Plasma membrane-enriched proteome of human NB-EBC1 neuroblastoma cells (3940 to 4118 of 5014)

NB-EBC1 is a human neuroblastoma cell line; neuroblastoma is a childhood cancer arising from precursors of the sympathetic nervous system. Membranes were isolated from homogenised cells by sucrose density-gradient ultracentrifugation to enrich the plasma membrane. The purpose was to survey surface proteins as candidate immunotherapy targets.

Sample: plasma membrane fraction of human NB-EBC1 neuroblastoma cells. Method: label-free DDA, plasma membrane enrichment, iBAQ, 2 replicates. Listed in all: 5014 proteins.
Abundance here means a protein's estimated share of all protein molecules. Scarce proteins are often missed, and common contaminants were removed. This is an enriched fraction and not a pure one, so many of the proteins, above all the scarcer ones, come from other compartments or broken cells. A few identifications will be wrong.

| Rank | Gene name | Protein | Amount (ppm) | Seen in | Annotated in |
| --- | --- | --- | --- | --- | --- |
| 3940 | LSM14A | Protein LSM14 homolog A | 4.4 | 1/2 | cytoplasm and p-body |
| 3941 | STRBP | Spermatid perinuclear RNA-binding protein | 4.4 | 2/2 | cytoplasm |
| 3942 | INTS9 | Integrator complex subunit 9 | 4.4 | 1/2 | nucleus and cytoplasm |
| 3943 | FMR1 | Fragile X messenger ribonucleoprotein 1 | 4.4 | 1/2 | cytoplasm and cytoplasmic ribonucleoprotein granule |
| 3944 | SLC25A40 | Mitochondrial glutathione transporter SLC25A40 | 4.4 | 1/2 | mitochondrion |
| 3945 | ARHGEF40 | Rho guanine nucleotide exchange factor 40 | 4.4 | 2/2 | cytoplasm |
| 3946 | P2RX4 | P2X purinoceptor 4 | 4.4 | 1/2 | cell membrane and lysosome |
| 3947 | TRIM36 | E3 ubiquitin-protein ligase TRIM36 | 4.4 | 2/2 | cytoplasm and cytoplasmic vesicle |
| 3948 | NUDCD3 | NudC domain-containing protein 3 | 4.4 | 1/2 |  |
| 3949 | TRAPPC9 | Trafficking protein particle complex subunit 9 | 4.4 | 2/2 | Golgi and endoplasmic reticulum |
| 3950 | MSH3 | DNA mismatch repair protein Msh3 | 4.4 | 2/2 |  |
| 3951 | STAT3 | Signal transducer and activator of transcription 3 | 4.3 | 2/2 | cytoplasm and nucleus |
| 3952 | TP53RK | EKC/KEOPS complex subunit TP53RK | 4.3 | 1/2 | cytoplasm and nucleus |
| 3953 | TRIO | Triple functional domain protein | 4.3 | 2/2 | cytoplasm and cell projection |
| 3954 | ZNF24 | Zinc finger protein 24 | 4.3 | 2/2 | nucleus |
| 3955 | TNIK | TRAF2 and NCK-interacting protein kinase | 4.3 | 2/2 | nucleus and cytoplasm |
| 3956 | PDCD11 | Protein RRP5 homolog | 4.3 | 2/2 | nucleus and nucleolus |
| 3957 | CDK9 | Cyclin-dependent kinase 9 | 4.3 | 1/2 | nucleus and cytoplasm |
| 3958 | DFFA | DNA fragmentation factor subunit alpha | 4.3 | 2/2 | cytoplasm |
| 3959 | COPS5 | COP9 signalosome complex subunit 5 | 4.3 | 2/2 | cytoplasm and cytosol |
| 3960 | TAPT1 | Transmembrane anterior posterior transformation protein 1 homolog | 4.3 | 2/2 | cytoplasm and cytoskeleton |
| 3961 | PPP4R2 | Serine/threonine-protein phosphatase 4 regulatory subunit 2 | 4.3 | 2/2 | cytoplasm and cytoskeleton |
| 3962 | STAG2 | Cohesin subunit SA-2 | 4.3 | 2/2 | nucleus and chromosome |
| 3963 | CUL4A | Cullin-4A | 4.3 | 2/2 |  |
| 3964 | SMARCA4 | SWI/SNF-related matrix-associated actin-dependent regulator of chromatin subfamily A member 4 | 4.3 | 2/2 | nucleus |
| 3965 | IMPA2 | Inositol monophosphatase 2 | 4.3 | 2/2 | cytoplasm |
| 3966 | BLOC1S4 | Biogenesis of lysosome-related organelles complex 1 subunit 4 | 4.2 | 1/2 | cytoplasm |
| 3967 | MYLK | Myosin light chain kinase, smooth muscle | 4.2 | 2/2 | cytoplasm and cell projection |
| 3968 | MTMR9 | Myotubularin-related protein 9 | 4.2 | 2/2 | cytoplasm and cell projection |
| 3969 | FNBP1 | Formin-binding protein 1 | 4.2 | 2/2 | cytoplasm and cytoskeleton |
| 3970 | GNPTAB | N-acetylglucosamine-1-phosphotransferase subunits alpha/beta | 4.2 | 2/2 | Golgi |
| 3971 | CMTM3 | CKLF-like MARVEL transmembrane domain-containing protein 3 | 4.2 | 1/2 | membrane |
| 3972 | KCNH7 | Voltage-gated inwardly rectifying potassium channel KCNH7 | 4.2 | 2/2 | cell membrane |
| 3973 | TCEA1 | Transcription elongation factor A protein 1 | 4.2 | 1/2 | nucleus |
| 3974 | SEMA4F | Semaphorin-4F | 4.2 | 2/2 | cell membrane and postsynaptic density |
| 3975 | HTRA2 | Serine protease HTRA2, mitochondrial | 4.2 | 2/2 | mitochondrion and endoplasmic reticulum |
| 3976 | SPAST | Spastin | 4.2 | 2/2 | membrane and endoplasmic reticulum |
| 3977 | TRMT61A | tRNA (adenine(58)-N(1))-methyltransferase catalytic subunit TRMT61A | 4.2 | 2/2 | nucleus |
| 3978 | SLC6A15 | Sodium-dependent neutral amino acid transporter B(0)AT2 | 4.2 | 1/2 | membrane |
| 3979 | SF3A2 | Splicing factor 3A subunit 2 | 4.2 | 1/2 | nucleus |
| 3980 | HAUS7 | HAUS augmin-like complex subunit 7 | 4.2 | 2/2 | cytoplasm and cytoskeleton |
| 3981 | RELCH | RAB11-binding protein RELCH | 4.2 | 2/2 | recycling endosome and Golgi |
| 3982 | B3GALNT2 | UDP-GalNAc:beta-1,3-N-acetylgalactosaminyltransferase 2 | 4.2 | 2/2 | Golgi and endoplasmic reticulum |
| 3983 | PIK3C2A | Phosphatidylinositol 4-phosphate 3-kinase C2 domain-containing subunit alpha | 4.2 | 2/2 | cell membrane and cytoplasmic vesicle |
| 3984 | RMND5A | E3 ubiquitin-protein transferase RMND5A | 4.2 | 2/2 | nucleus and nucleoplasm |
| 3985 | TPM1 | Tropomyosin alpha-1 chain | 4.2 | 1/2 | cytoplasm and cytoskeleton |
| 3986 | FMN2 | Formin-2 | 4.2 | 2/2 | cytoplasm and cytoskeleton |
| 3987 | NEU1 | Sialidase-1 | 4.1 | 1/2 | lysosome and cell membrane |
| 3988 | PBX1/PBX2 | Pre-B-cell leukemia transcription factor 1 | 4.1 | 1/2 | nucleus |
| 3989 | SCARF2 | Scavenger receptor class F member 2 | 4.1 | 1/2 | membrane |
| 3990 | NUP188 | Nucleoporin NUP188 | 4.1 | 2/2 | nucleus and nuclear pore complex |
| 3991 | FKTN | Ribitol-5-phosphate transferase FKTN | 4.1 | 2/2 | Golgi and cytoplasm |
| 3992 | THOP1 | Thimet oligopeptidase | 4.1 | 1/2 | cytoplasm |
| 3993 | COG5 | Conserved oligomeric Golgi complex subunit 5 | 4.1 | 2/2 | cytoplasm and cytosol |
| 3994 | LRSAM1 | E3 ubiquitin-protein ligase LRSAM1 | 4.1 | 2/2 | cytoplasm |
| 3995 | NF2 | Merlin | 4.1 | 2/2 | cell projection and filopodium membrane |
| 3996 | TBC1D10B | TBC1 domain family member 10B | 4.1 | 1/2 | cytoplasm and cell membrane |
| 3997 | CPSF4 | Cleavage and polyadenylation specificity factor subunit 4 | 4.1 | 1/2 | nucleus |
| 3998 | TMEM63C | Osmosensitive cation channel TMEM63C | 4.1 | 1/2 | endoplasmic reticulum and cell membrane |
| 3999 | TMEM126A | Transmembrane protein 126A | 4.1 | 1/2 | mitochondrion |
| 4000 | PPP4R3B | Serine/threonine-protein phosphatase 4 regulatory subunit 3B | 4.1 | 2/2 | cytoplasm and cytoskeleton |
| 4001 | SWAP70 | Switch-associated protein 70 | 4.1 | 2/2 | cytoplasm and cell membrane |
| 4002 | AURKB | Aurora kinase B | 4.1 | 2/2 | nucleus and chromosome |
| 4003 | PIGO | GPI ethanolamine phosphate transferase 3, catalytic subunit | 4.1 | 2/2 | endoplasmic reticulum |
| 4004 | GRM8 | Metabotropic glutamate receptor 8 | 4.1 | 2/2 | cell membrane |
| 4005 | CEP89 | Centrosomal protein of 89 kDa | 4.1 | 2/2 | cytoplasm and cytosol |
| 4006 | TMEM151A | Transmembrane protein 151A | 4.1 | 2/2 | endoplasmic reticulum and cell projection |
| 4007 | PTP4A3 | Protein tyrosine phosphatase type IVA 3 | 4.1 | 2/2 | cell membrane and early endosome |
| 4008 | MTMR3 | Phosphatidylinositol-3,5-bisphosphate 3-phosphatase MTMR3 | 4.1 | 2/2 | cytoplasm and cytosol |
| 4009 | AREL1 | Apoptosis-resistant E3 ubiquitin protein ligase 1 | 4.1 | 2/2 |  |
| 4010 | SLC8A2 | Sodium/calcium exchanger 2 | 4 | 2/2 | cell membrane and basolateral cell membrane |
| 4011 | UBA6 | Ubiquitin-like modifier-activating enzyme 6 | 4 | 2/2 |  |
| 4012 | PEX5 | Peroxisomal targeting signal 1 receptor | 4 | 2/2 | cytoplasm and cytosol |
| 4013 | SNX8 | Sorting nexin-8 | 4 | 1/2 | early endosome membrane |
| 4014 | HSPA4L | Heat shock 70 kDa protein 4L | 4 | 2/2 | cytoplasm and nucleus |
| 4015 | AKR1C3 | Aldo-keto reductase family 1 member C3 | 4 | 1/2 | cytoplasm |
| 4016 | PRAME | Melanoma antigen preferentially expressed in tumors | 4 | 2/2 | nucleus and chromosome |
| 4017 | AQR | RNA helicase aquarius | 4 | 2/2 | nucleus and nucleoplasm |
| 4018 | THOC5 | THO complex subunit 5 | 4 | 2/2 | nucleus and cytoplasm |
| 4019 | AP1AR | AP-1 complex-associated regulatory protein | 4 | 1/2 | Golgi and late endosome |
| 4020 | KRR1 | KRR1 small subunit processome component homolog | 4 | 1/2 | nucleus and nucleolus |
| 4021 | CAPN7 | Calpain-7 | 4 | 2/2 | nucleus |
| 4022 | ACTL6B | Actin-like protein 6B | 4 | 1/2 | nucleus |
| 4023 | SDK1 | Protein sidekick-1 | 4 | 2/2 | cell membrane and synapse |
| 4024 | GK5 | Glycerol kinase 5 | 4 | 1/2 | cytoplasm |
| 4025 | MRPL19 | Large ribosomal subunit protein bL19m | 4 | 1/2 | mitochondrion |
| 4026 | GPR158 | Metabotropic glycine receptor | 4 | 1/2 | cell membrane and postsynaptic cell membrane |
| 4027 | VPS13C | Intermembrane lipid transfer protein VPS13C | 4 | 2/2 | mitochondrion and lipid droplet |
| 4028 | HYCC2 | Hyccin 2 | 4 | 2/2 | cytoplasm and cytosol |
| 4029 | IFT81 | Intraflagellar transport protein 81 homolog | 4 | 2/2 | cell projection and cilium |
| 4030 | ATP13A2 | Polyamine-transporting ATPase 13A2 | 4 | 2/2 | lysosome and late endosome membrane |
| 4031 | PKN2 | Serine/threonine-protein kinase N2 | 4 | 2/2 | cytoplasm and nucleus |
| 4032 | CABLES1 | CDK5 and ABL1 enzyme substrate 1 | 4 | 1/2 | nucleus and cytoplasm |
| 4033 | CYLD | Ubiquitin carboxyl-terminal hydrolase CYLD | 4 | 2/2 | cytoplasm and perinuclear region |
| 4034 | RNF34 | E3 ubiquitin-protein ligase RNF34 | 4 | 1/2 | cell membrane and endomembrane system |
| 4035 | PPFIBP1 | Liprin-beta-1 | 4 | 2/2 | cytoplasm and cell cortex |
| 4036 | TSR1 | Pre-rRNA-processing protein TSR1 homolog | 4 | 2/2 | nucleus and nucleolus |
| 4037 | EYA3 | Protein phosphatase EYA3 | 3.9 | 1/2 | cytoplasm and nucleus |
| 4038 | NETO2 | Neuropilin and tolloid-like protein 2 | 3.9 | 1/2 | membrane |
| 4039 | NT5C3A | Cytosolic 5'-nucleotidase 3A | 3.9 | 1/2 | cytoplasm and endoplasmic reticulum |
| 4040 | IMPDH1 | Inosine-5'-monophosphate dehydrogenase 1 | 3.9 | 2/2 | cytoplasm and nucleus |
| 4041 | BTN3A2 | Butyrophilin subfamily 3 member A2 | 3.9 | 2/2 | cell membrane |
| 4042 | FBXO41 | F-box only protein 41 | 3.9 | 2/2 |  |
| 4043 | DENND4B | DENN domain-containing protein 4B | 3.9 | 2/2 | Golgi |
| 4044 | PRCC | Proline-rich protein PRCC | 3.9 | 1/2 | nucleus |
| 4045 | ECH1 | Delta(3,5)-Delta(2,4)-dienoyl-CoA isomerase, mitochondrial | 3.9 | 2/2 | mitochondrion and peroxisome |
| 4046 | CSK | Tyrosine-protein kinase CSK | 3.9 | 2/2 | cytoplasm and cell membrane |
| 4047 | GK/GK3 | Glycerol kinase | 3.9 | 2/2 | mitochondrion and nucleus |
| 4048 | CPLX2 | Complexin-2 | 3.9 | 1/2 | cytoplasm and cytosol |
| 4049 | GTF2H3 | General transcription factor IIH subunit 3 | 3.9 | 1/2 | nucleus |
| 4050 | XAB2 | Pre-mRNA-splicing factor SYF1 | 3.9 | 2/2 | nucleus |
| 4051 | DECR2 | Peroxisomal 2,4-dienoyl-CoA reductase [(3E)-enoyl-CoA-producing] | 3.9 | 1/2 | peroxisome |
| 4052 | MIOS | GATOR2 complex protein MIOS | 3.9 | 2/2 | lysosome |
| 4053 | HPF1 | Histone PARylation factor 1 | 3.9 | 2/2 | chromosome and nucleus |
| 4054 | HAGH | Hydroxyacylglutathione hydrolase, mitochondrial | 3.9 | 1/2 | mitochondrion and cytoplasm |
| 4055 | SIPA1L1 | Signal-induced proliferation-associated 1-like protein 1 | 3.9 | 2/2 | cytoplasm and cytoskeleton |
| 4056 | THSD7B | Thrombospondin type-1 domain-containing protein 7B | 3.8 | 2/2 | membrane |
| 4057 | RUNDC3B | RUN domain-containing protein 3B | 3.8 | 2/2 |  |
| 4058 | KIF26B | Kinesin-like protein KIF26B | 3.8 | 2/2 | cytoplasm and cytoskeleton |
| 4059 | TBL3 | Transducin beta-like protein 3 | 3.8 | 2/2 | nucleus and nucleolus |
| 4060 | ZC3H4 | Zinc finger CCCH domain-containing protein 4 | 3.8 | 2/2 | chromosome |
| 4061 | RPA1 | Replication protein A 70 kDa DNA-binding subunit | 3.8 | 1/2 | nucleus and pml body |
| 4062 | TP53BP2 | Apoptosis-stimulating of p53 protein 2 | 3.8 | 2/2 | cytoplasm and perinuclear region |
| 4063 | RUFY1 | RUN and FYVE domain-containing protein 1 | 3.8 | 2/2 | early endosome membrane |
| 4064 | PPFIA1 | Liprin-alpha-1 | 3.8 | 2/2 | cytoplasm and cell cortex |
| 4065 | ARMC9 | LisH domain-containing protein ARMC9 | 3.8 | 2/2 | cytoplasm and cytoskeleton |
| 4066 | RBM34 | RNA-binding protein 34 | 3.8 | 2/2 | nucleus and nucleolus |
| 4067 | LRP11 | Low-density lipoprotein receptor-related protein 11 | 3.8 | 2/2 | membrane |
| 4068 | PDLIM1 | PDZ and LIM domain protein 1 | 3.7 | 1/2 | cytoplasm and cytoskeleton |
| 4069 | DHX8 | ATP-dependent RNA helicase DHX8 | 3.7 | 2/2 | nucleus |
| 4070 | SLC1A2 | Excitatory amino acid transporter 2 | 3.7 | 2/2 | cell membrane |
| 4071 | ZNF622 | Cytoplasmic 60S subunit biogenesis factor ZNF622 | 3.7 | 2/2 | cytoplasm and nucleus |
| 4072 | DHX57 | Putative ATP-dependent RNA helicase DHX57 | 3.7 | 2/2 |  |
| 4073 | MSI1 | RNA-binding protein Musashi homolog 1 | 3.7 | 1/2 | cytoplasm and nucleus |
| 4074 | NAPB | Beta-soluble NSF attachment protein | 3.7 | 1/2 | membrane |
| 4075 | TEX10 | Testis-expressed protein 10 | 3.7 | 2/2 | nucleus and nucleoplasm |
| 4076 | DDX54 | ATP-dependent RNA helicase DDX54 | 3.7 | 2/2 | nucleus and nucleolus |
| 4077 | TMEM164 | Transmembrane protein 164 | 3.7 | 1/2 | membrane |
| 4078 | NDUFAF6 | NADH dehydrogenase (ubiquinone) complex I, assembly factor 6 | 3.7 | 1/2 | mitochondrion and cytoplasm |
| 4079 | CAPN15 | Calpain-15 | 3.7 | 2/2 |  |
| 4080 | MAPK8IP3 | C-Jun-amino-terminal kinase-interacting protein 3 | 3.7 | 2/2 | cytoplasm and Golgi |
| 4081 | IRS2 | Insulin receptor substrate 2 | 3.7 | 2/2 | cytoplasm and cytosol |
| 4082 | SLMAP | Sarcolemmal membrane-associated protein | 3.7 | 2/2 | cell membrane and sarcolemma |
| 4083 | SAMD1 | Sterile alpha motif domain-containing protein 1 | 3.7 | 1/2 | nucleus and chromosome |
| 4084 | PNMA2 | Paraneoplastic antigen Ma2 | 3.7 | 2/2 | nucleus and nucleolus |
| 4085 | ANKHD1 | Ankyrin repeat and KH domain-containing protein 1 | 3.7 | 2/2 | cytoplasm |
| 4086 | MRPL9 | Large ribosomal subunit protein bL9m | 3.7 | 1/2 | mitochondrion |
| 4087 | OGFOD3 | 2-oxoglutarate and iron-dependent oxygenase domain-containing protein 3 | 3.7 | 1/2 | membrane |
| 4088 | CIAO1 | Probable cytosolic iron-sulfur protein assembly protein CIAO1 | 3.7 | 1/2 | cytoplasm |
| 4089 | KIAA1217 | Sickle tail protein homolog | 3.7 | 1/2 | cytoplasm and cytoskeleton |
| 4090 | DOCK9 | Dedicator of cytokinesis protein 9 | 3.7 | 2/2 | endomembrane system |
| 4091 | PPAT | Amidophosphoribosyltransferase | 3.7 | 1/2 |  |
| 4092 | NDRG4 | Protein NDRG4 | 3.7 | 1/2 | cytoplasm and cytosol |
| 4093 | GPR137 | Integral membrane protein GPR137 | 3.7 | 1/2 | lysosome |
| 4094 | SNAP91 | Clathrin coat assembly protein AP180 | 3.7 | 1/2 | cell membrane and membrane |
| 4095 | ADAM23 | Disintegrin and metalloproteinase domain-containing protein 23 | 3.6 | 2/2 | cell membrane and secreted |
| 4096 | GOPC | Golgi-associated PDZ and coiled-coil motif-containing protein | 3.6 | 1/2 | cytoplasm and Golgi |
| 4097 | EIF2AK3 | Eukaryotic translation initiation factor 2-alpha kinase 3 | 3.6 | 2/2 | endoplasmic reticulum |
| 4098 | AAR2 | Protein AAR2 homolog | 3.6 | 1/2 |  |
| 4099 | APOL2 | Apolipoprotein L2 | 3.6 | 2/2 | cytoplasm |
| 4100 | SEC31A | Protein transport protein Sec31A | 3.6 | 2/2 | cytoplasm and cytoplasmic vesicle |
| 4101 | PKD2 | Polycystin-2 | 3.6 | 2/2 | cell projection and cilium membrane |
| 4102 | RBM12 | RNA-binding protein 12 | 3.6 | 2/2 | nucleus |
| 4103 | SYT7 | Synaptotagmin-7 | 3.6 | 1/2 | cell membrane and presynaptic cell membrane |
| 4104 | SRR | Serine racemase | 3.6 | 1/2 |  |
| 4105 | SRPK2 | SRSF protein kinase 2 | 3.6 | 2/2 | cytoplasm and nucleus |
| 4106 | COA7 | Cytochrome c oxidase assembly factor 7 | 3.6 | 1/2 | mitochondrion |
| 4107 | DNAJA3 | DnaJ homolog subfamily A member 3, mitochondrial | 3.6 | 2/2 | mitochondrion and cytoplasm |
| 4108 | WDCP | WD repeat and coiled-coil-containing protein | 3.6 | 1/2 |  |
| 4109 | PIK3C2B | Phosphatidylinositol 4-phosphate 3-kinase C2 domain-containing subunit beta | 3.6 | 1/2 | microsome and cell membrane |
| 4110 | UHRF1 | E3 ubiquitin-protein ligase UHRF1 | 3.6 | 2/2 | nucleus |
| 4111 | GLCE | D-glucuronyl C5-epimerase | 3.6 | 2/2 | Golgi |
| 4112 | GAB2 | GRB2-associated-binding protein 2 | 3.6 | 2/2 | cytoplasm and cell membrane |
| 4113 | GTF2B | Transcription initiation factor IIB | 3.6 | 2/2 | nucleus and chromosome |
| 4114 | APOOL | MICOS complex subunit MIC27 | 3.6 | 1/2 | mitochondrion |
| 4115 | AP5B1 | AP-5 complex subunit beta-1 | 3.6 | 2/2 |  |
| 4116 | NOP9 | Nucleolar protein 9 | 3.6 | 1/2 |  |
| 4117 | EHBP1 | EH domain-binding protein 1 | 3.6 | 2/2 | cytoplasm and membrane |
| 4118 | ELP2 | Elongator complex protein 2 | 3.6 | 2/2 | cytoplasm and nucleus |